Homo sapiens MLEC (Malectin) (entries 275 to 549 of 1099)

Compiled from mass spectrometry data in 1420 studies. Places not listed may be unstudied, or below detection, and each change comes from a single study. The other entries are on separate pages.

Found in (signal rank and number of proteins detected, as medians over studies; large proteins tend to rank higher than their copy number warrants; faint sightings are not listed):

- urinary bladder	#980 of 4600 (1 study)
- pelvis bone marrow	#1100 of 5500 (1 study)
- skull	#950 of 4200 (2 studies, 840 to 1000)
- HFFF2 cells (Homo sapiens with Human betaherpesvirus 5)	#1200 of 6800 (1 study)
- ovarian carcinoma	#970 of 4400 (1 study)
- AsPC-1 cells	#920 of 4000 (3 studies, 830 to 1400)
- honeycomb cyst airway	#870 of 3500 (1 study)
- MUTZ-3 cells	#950 of 4200 (1 study)
- adipose tissue mast cells	#800 of 3000 (1 study)
- lung tumor	#1000 of 4700 (5 studies, 830 to 1200)
- MEG-01 cells	#1300 of 7300 (2 studies, 1200 to 1400)
- cultured adipocytes	#1100 of 6000 (1 study)
- colon mucosa	#900 of 3700 (4 studies, 600 to 1200)
- pancreatic duct-like organoids	#1100 of 5200 (2 studies, 530 to 1600)
- neuroepithelial stem cells	#840 of 3200 (1 study)
- A549 cells	#1200 of 6200 (29 studies, middle half 770 to 1300)
- OE19 cells	#850 of 3200 (1 study)
- bone marrow stromal cells	#790 of 2800 (2 studies, 690 to 890)
- osteoblasts	#1200 of 7100 (1 study)
- dermal fibroblasts	#1100 of 5300 (10 studies, middle half 970 to 1200)
- brain organoids (Homo sapiens with Oropouche virus)	#1100 of 5200 (1 study)
- OMM2.5 cells	#870 of 3400 (1 study)
- A549-hACE2 cells	#1200 of 6700 (1 study)
- A375R cells	#1100 of 5600 (1 study)
- breast tumor	#910 of 3700 (8 studies, middle half 820 to 980)
- 1411H cells	#690 of 2100 (1 study)
- LPS141 cells	#1200 of 6600 (1 study)
- neurons	#1100 of 5800 (1 study)
- H4 cells	#1100 of 5100 (1 study)
- 2102Ep cells	#860 of 3200 (1 study)
- HepAD38 cells	#1000 of 4400 (1 study)
- Purkinje cells	#880 of 3400 (1 study)
- kidney organoids	#940 of 3800 (2 studies, 890 to 990)
- A549-hACE2 cells (Homo sapiens with Severe acute respiratory syndrome coronavirus 2)	#1200 of 6700 (1 study)
- colon	#1000 of 4300 (9 studies, middle half 780 to 1200)
- NCI-H1568 cells	#1300 of 7200 (1 study)
- stem cell-derived cerebral organoids	#1100 of 5600 (1 study)
- pancreatic tumor stroma	#670 of 1900 (1 study)
- hESC-derived organoids	#1300 of 7200 (1 study)
- 293T cells	#1100 of 5400 (2 studies, 1100 to 1200)
- SIG-M5 cells	#1200 of 5800 (1 study)
- 1321N1 cells	#1600 of 11000 (1 study)
- oocytes	#670 of 1900 (1 study)
- duodenum	#560 of 1300 (2 studies, 450 to 670)
- A549-ACE2 cells (Homo sapiens with Severe acute respiratory syndrome-related coronavirus)	#1200 of 5700 (1 study)
- dentate gyrus	#1100 of 4900 (1 study)
- bronchoalveolar lavage fluid	#1000 of 4600 (1 study)
- pericytes (Homo sapiens with Severe acute respiratory syndrome coronavirus 2)	#1200 of 6500 (1 study)
- SW1990 cells	#1300 of 7000 (1 study)
- AML cells	#1200 of 5800 (4 studies, 280 to 1700)
- dermis	#780 of 2500 (2 studies, 700 to 850)
- adipocytes	#950 of 3700 (2 studies, 820 to 1100)
- Huh7 cells (Homo sapiens with Zika virus)	#660 of 1800 (1 study)
- THP-1 cells (Homo sapiens with Mycobacterium marinum)	#860 of 3100 (1 study)
- cholangiocytes	#1300 of 7500 (1 study)
- iPSC-derived endothelial cells	#1300 of 6700 (1 study)
- JHOC-5 cells	#1300 of 6900 (2 studies, 1200 to 1300)
- DKFZ-BT66 cells	#1200 of 5700 (1 study)
- KURAMOCHI cells	#1100 of 5100 (1 study)
- Huh7 cells (Homo sapiens with Poliovirus)	#660 of 1800 (1 study)
- ovary	#940 of 3600 (2 studies, 900 to 990)
- SK-MEL-2 cells	#1300 of 6600 (1 study)
- U251 cells	#1200 of 5400 (3 studies, 750 to 1600)
- A2780 cells	#1400 of 7300 (3 studies, 1200 to 4600)
- umbilical vein endothelial cells	#1200 of 5400 (5 studies, 1000 to 2400)
- MV4-11 cells	#1300 of 6300 (6 studies, 750 to 1700)
- NALM-6 cells	#1400 of 8100 (1 study)
- NCI-H23 cells	#1200 of 6100 (2 studies, 530 to 1900)
- U1 cells (Homo sapiens with Human immunodeficiency virus 1)	#1300 of 6400 (1 study)
- IGROV1 cells	#1100 of 5200 (1 study)
- GAMG cells	#1300 of 7000 (2 studies, 1100 to 1500)
- MOLM-13 cells	#1200 of 5800 (3 studies, 680 to 1300)
- cultured breast cell line	#1300 of 6900 (1 study)
- Jurkat cells	#1300 of 6500 (15 studies, middle half 1100 to 1700)
- right atrium	#1200 of 5200 (2 studies, 1100 to 1200)
- skull bone marrow	#1100 of 4300 (1 study)
- sperm	#1000 of 4000 (7 studies, 630 to 1200)
- SH-SY5Y cells	#1400 of 7100 (15 studies, middle half 1100 to 1700)
- T47D cells	#990 of 3800 (7 studies, 640 to 1200)
- iPSC-derived cardiomyocytes	#1100 of 4600 (8 studies, middle half 670 to 1300)
- left atrium	#1200 of 5300 (1 study)
- iPSC-derived retinal pigment epithelium	#1400 of 7600 (1 study)
- A549-ACE2 cells (Homo sapiens with Severe acute respiratory syndrome coronavirus 2)	#1200 of 5700 (3 studies, 720 to 1500)
- A549-ACE2 cells	#1200 of 5700 (3 studies, 640 to 1500)
- skin fibroblasts	#1000 of 4100 (9 studies, middle half 1000 to 1300)
- HUVEC	#1300 of 6000 (7 studies, 290 to 1900)
- A549 cells (Homo sapiens with Influenza B virus)	#1200 of 5300 (1 study)
- small intestine epithelium	#490 of 890 (1 study)
- endometrial organoids	#530 of 1100 (1 study)
- amniotic fluid cells	#690 of 1800 (3 studies, 540 to 710)
- A549 cells (Homo sapiens with Human adenovirus C serotype 5)	#1200 of 5600 (1 study)
- SF188 cells	#870 of 2800 (1 study)
- HaCaT cells (Homo sapiens with Human alphaherpesvirus 1)	#1300 of 5800 (1 study)
- aortic smooth muscle cells	#1200 of 5300 (1 study)
- thrombus	#690 of 1800 (2 studies, 360 to 1000)
- AGS cells	#1200 of 5300 (3 studies, 780 to 1300)
- SUIT-2.028 cells	#690 of 1700 (1 study)
- T-ALL cells	#1100 of 4800 (2 studies, 900 to 1400)
- pancreatic stellate cells	#1100 of 4200 (1 study)
- blood	#970 of 3400 (1 study)
- SW1710 cells	#840 of 2500 (1 study)
- OPM-2 cells	#1500 of 8100 (1 study)
- NCM460 cells	#610 of 1300 (1 study)
- left ventricle myocardium	#860 of 2700 (1 study)
- pancreatic cancer cell lines	#1000 of 3500 (1 study)
- EGI-1 cells	#1300 of 5800 (1 study)
- low-density neutrophils	#960 of 3200 (1 study)
- RC-K8 cells	#1500 of 7800 (1 study)
- breast	#1100 of 4200 (4 studies, 570 to 1600)
- HPNE cells	#1200 of 4900 (1 study)
- BxPC-3 cells	#990 of 3400 (2 studies, 980 to 990)
- Caco-2 cells (Homo sapiens with Severe acute respiratory syndrome coronavirus 2)	#1200 of 5100 (4 studies, 820 to 2700)
- SK-OV-3 cells	#1200 of 4800 (3 studies)
- BJ fibroblasts	#850 of 2500 (1 study)
- HCCLM3 cells	#1300 of 5800 (1 study)
- coronary artery smooth muscle cells	#1000 of 3600 (2 studies, 950 to 1100)
- OVSAHO cells	#1200 of 5000 (1 study)
- placental villi	#980 of 3200 (1 study)
- chronic lymphocytic leukemia cells	#1100 of 3800 (3 studies, 940 to 1300)
- Kasumi-1 cells	#1200 of 5200 (2 studies, 860 to 1600)
- skin mast cells	#930 of 2900 (1 study)
- HaCaT cells	#1300 of 5800 (5 studies, 440 to 2300)
- pancreatic cancer cells	#1400 of 6300 (3 studies, 740 to 3200)
- B cells	#1200 of 4400 (2 studies, 960 to 1300)
- PNT1A cells	#1300 of 5300 (1 study)
- subcutaneous adipose tissue	#1100 of 3900 (3 studies, 740 to 2500)
- SUM159PT cells	#1300 of 5600 (6 studies, 930 to 3900)
- kidney cortex	#1200 of 4600 (2 studies, 890 to 1500)
- muscle-tendon tissue	#950 of 3000 (1 study)
- T24 cells	#1300 of 5700 (3 studies, 1100 to 1500)
- HT-1080 cells	#1200 of 5000 (5 studies, 910 to 1400)
- HCT116 cells	#1300 of 5400 (32 studies, middle half 1100 to 1600)
- iPSC-derived skeletal muscle cells	#600 of 1200 (1 study)
- lung	#1100 of 4000 (8 studies, middle half 970 to 1300)
- bone marrow mesenchymal stromal cells	#1200 of 4800 (2 studies, 820 to 1600)
- U2OS cells	#1200 of 4800 (20 studies, middle half 820 to 1500)
- medulloblastoma	#1500 of 7700 (2 studies, 1300 to 1800)
- SK-N-BE(2)-C cells	#1200 of 4700 (1 study)
- HPAF-II cells	#910 of 2700 (3 studies, 430 to 1200)
- UT-7 cells	#1300 of 5900 (1 study)
- U937 cells	#1300 of 5800 (5 studies, 1300 to 1700)
- carotid atherosclerotic plaque	#1200 of 4400 (1 study)
- ventricular zone	#900 of 2600 (1 study)
- organotypic epidermis	#1500 of 6700 (1 study)
- Flp-In T-REx 293 cells	#1600 of 8300 (1 study)
- temporal cortex	#1200 of 4800 (2 studies, 960 to 1500)
- mammary xenograft tumor (Homo sapiens with Mus musculus)	#1600 of 8100 (1 study)
- meningioma	#830 of 2100 (1 study)
- cancer-associated fibroblasts	#1500 of 6700 (2 studies, 1300 to 1700)
- MCF7-TR cells	#1000 of 3100 (1 study)
- H460 cells	#1200 of 4800 (2 studies, 1100 to 1400)
- cortical organoids	#1300 of 4900 (4 studies, 1000 to 1500)
- EOL-1 cells	#1400 of 5900 (1 study)
- TIG-3 cells	#1500 of 6700 (1 study)
- Tig120 fibroblasts	#1100 of 3500 (1 study)
- MDA-MB-231 cells	#1200 of 4500 (37 studies, middle half 950 to 1500)
- DLD-1 cells	#1200 of 4200 (8 studies, middle half 1100 to 1400)
- Capan-2 cells	#1300 of 4900 (1 study)
- HEK293 cells	#1400 of 6000 (47 studies, middle half 1100 to 1700)
- embryoid bodies	#1500 of 7200 (1 study)
- SKOV3-IP1 cells	#1400 of 6300 (1 study)
- H1299 cells	#1600 of 7300 (3 studies, 930 to 1800)
- teratoma	#1100 of 3400 (1 study)
- endometrium	#1100 of 4000 (1 study)
- HBLAK cells	#900 of 2400 (1 study)
- HFFF-TERT fibroblasts (Homo sapiens with Human betaherpesvirus 5)	#1500 of 7000 (2 studies, 960 to 2100)
- DKFZ-BT40 cells	#1400 of 5600 (1 study)
- cardiac endothelial cells	#1700 of 8400 (1 study)
- MIA PaCa-2 cells	#1400 of 5600 (10 studies, middle half 1200 to 1800)
- SD-1 cells	#1400 of 5700 (1 study)
- HEL cells	#1400 of 5500 (1 study)
- kidney	#1100 of 3600 (6 studies, 770 to 1400)
- iPSC-derived cortical neurons	#1400 of 5500 (2 studies, 940 to 1800)
- HLE-B3 cells	#1300 of 4600 (1 study)
- epiretinal membrane	#630 of 1200 (1 study)
- visceral adipose tissue	#900 of 2400 (2 studies, 820 to 980)
- epithelium overlying fibroblastic foci	#930 of 2500 (1 study)
- ARPE-19 cells	#1500 of 6600 (2 studies, 670 to 2300)
- MDA-MB-231-LM2 cells	#1400 of 5600 (1 study)
- keratinocytes	#1200 of 4000 (5 studies, 920 to 1600)
- stem cell-derived cardiomyocyte aggregates	#1200 of 4000 (1 study)
- anterior lens capsule	#1400 of 5500 (1 study)
- OE33 cells	#1300 of 4600 (2 studies, 1100 to 1500)
- KGN cells	#1200 of 4100 (3 studies, 960 to 1300)
- RS4;11 cells	#1400 of 5800 (1 study)
- tumor	#1500 of 6200 (1 study)
- RMG-1 cells	#950 of 2500 (1 study)
- Huh-7 Lunet cells	#980 of 2700 (1 study)
- right atrial appendage	#1200 of 3900 (1 study)
- PL-21 cells	#1400 of 5700 (1 study)
- SEM cells	#1700 of 8100 (1 study)
- Caco-2 cells	#1300 of 4500 (5 studies, 820 to 1900)
- myoblasts (Homo sapiens with Zika virus)	#1100 of 3300 (1 study)
- cerebrospinal fluid	#660 of 1200 (8 studies, middle half 540 to 730)
- HFF cells infected with parasites (Toxoplasma gondii with Homo sapiens)	#1200 of 4000 (1 study)
- blood outgrowth endothelial cells	#1700 of 8300 (1 study)
- UPMD2 cells	#1100 of 3200 (1 study)
- limbal epithelial stem cells	#1200 of 4100 (1 study)
- bone marrow mesenchymal stem cells	#1200 of 4000 (3 studies, 540 to 1500)
- melanoma	#1600 of 7300 (3 studies, 1200 to 2000)
- chorionic villi	#530 of 770 (1 study)
- renal proximal tubular epithelial cells (Homo sapiens with BK polyomavirus)	#1700 of 7500 (1 study)
- SW480 cells	#1600 of 6700 (8 studies, middle half 1200 to 2000)
- brain microvascular endothelial cells	#1300 of 4900 (5 studies, 790 to 1500)
- iPS cells	#1200 of 3800 (4 studies, 1000 to 1500)
- SNU-387 cells	#1500 of 6300 (2 studies, 1100 to 1900)
- A375 cells	#1500 of 5900 (14 studies, middle half 1200 to 2100)
- synovial fibroblasts	#1500 of 6000 (1 study)
- iPSC-derived dopaminergic neurons	#1800 of 8800 (1 study)
- NIH:OVCAR-3 cells	#1400 of 4900 (1 study)
- Panc-1 cells	#1600 of 6600 (5 studies, 1300 to 1800)
- T cells	#1200 of 3700 (7 studies, 580 to 1900)
- renal proximal tubular epithelial cells	#1700 of 7500 (1 study)
- Mono-Mac-6 cells	#1500 of 6000 (1 study)
- BT40 cells	#1300 of 4600 (1 study)
- skeletal muscle fibers	#860 of 1900 (4 studies, 600 to 1300)
- HUVEC-CS cells	#1500 of 5900 (1 study)
- MCF10A cells	#1500 of 5600 (9 studies, middle half 1300 to 1700)
- prefrontal cortex	#1800 of 8500 (1 study)
- PSN1 cells	#1900 of 8900 (1 study)
- UPMM3 cells	#1100 of 3200 (1 study)
- skin-derived mast cells	#1300 of 4100 (1 study)
- high-grade glioma	#1200 of 3500 (2 studies, 1100 to 1300)
- head and neck squamous cell carcinoma tumor	#1900 of 9200 (1 study)
- A431 cells	#1600 of 6200 (4 studies, 1100 to 1700)
- MCF7 cells	#1300 of 4600 (31 studies, middle half 830 to 1500)
- MDA-MB-468 cells	#1500 of 5600 (5 studies, 1200 to 2400)
- HPAC cells	#1600 of 6100 (1 study)
- lymphoblastoid cells	#1200 of 3600 (2 studies, 1000 to 1300)
- OCI-AML5 cells	#1500 of 5900 (1 study)
- ACHN cells	#1200 of 3400 (1 study)
- medulloblastoma tumor	#1800 of 8300 (1 study)
- osteosarcoma cells	#1700 of 7100 (1 study)
- BJ-5ta cells	#1600 of 6400 (1 study)
- OCI-Ly1 cells	#1800 of 7900 (1 study)
- HEK293 Flp-In cells	#1900 of 8400 (1 study)
- liver endothelial cells	#1900 of 8400 (1 study)
- iPSC-derived macrophages	#1400 of 4500 (4 studies, 890 to 2100)
- left ventricle	#1400 of 5000 (5 studies, 980 to 2100)
- neuroblastoma cells	#1100 of 2700 (2 studies, 880 to 1200)
- RKO cells	#1500 of 5200 (9 studies, middle half 1300 to 1600)
- RT-112 cells	#1000 of 2600 (1 study)
- K562 cells	#1600 of 6100 (21 studies, middle half 1400 to 1900)
- heart left ventricle	#1500 of 5500 (3 studies, 1300 to 1700)
- NCI-H1975 cells	#1500 of 5500 (2 studies, 1300 to 1800)
- ascending colon	#970 of 2300 (1 study)
- HAP1 cells	#1700 of 7100 (11 studies, middle half 1300 to 2100)
- hepatic progenitor cells	#1200 of 3400 (1 study)
- midbrain organoids	#1400 of 4400 (2 studies, 1200 to 1500)
- giant cell tumor of bone cells	#1700 of 7000 (1 study)
- SET-2 cells	#1600 of 5900 (1 study)
- gingival epithelial cells	#690 of 1100 (1 study)
- naive B cells	#1200 of 3300 (2 studies, 910 to 1500)
- HD-MB03 cells	#1400 of 4300 (2 studies, 1300 to 1400)
- MFM223 and MDA-MB-231 cells	#1700 of 6900 (1 study)
- small airway	#1100 of 2600 (1 study)
- stem cell-derived islets	#1400 of 4700 (1 study)
- brain endothelial cells	#1900 of 8500 (1 study)
- Ewing sarcoma cells	#1800 of 7300 (1 study)
- endothelial colony forming cells	#1900 of 8300 (1 study)
- esophagus	#1400 of 4600 (4 studies, 860 to 2100)
- low-grade serous ovarian cancer cells	#1200 of 3400 (1 study)
- CuFi-5 cells	#1300 of 3700 (1 study)
- C3A cells	#1200 of 3400 (1 study)
- skeletal muscle myotubes	#1200 of 3400 (2 studies, 1100 to 1400)
- thyroid	#950 of 2100 (2 studies, 840 to 1100)
- SK-MEL-147 cells	#1900 of 8000 (1 study)
- lung endothelial cells	#1900 of 8500 (1 study)
- tumor pericytes	#1600 of 5600 (1 study)
- induced neurons	#1600 of 5900 (5 studies, 970 to 2100)
- NCI-H929 cells	#1900 of 8500 (1 study)
- sonicate fluid	#1100 of 2700 (1 study)
- tumor-associated macrophages	#1400 of 4700 (2 studies, 890 to 2000)
- fibroblastic foci	#950 of 2000 (2 studies, 820 to 1100)
- WPMY-1 cells	#1200 of 3100 (1 study)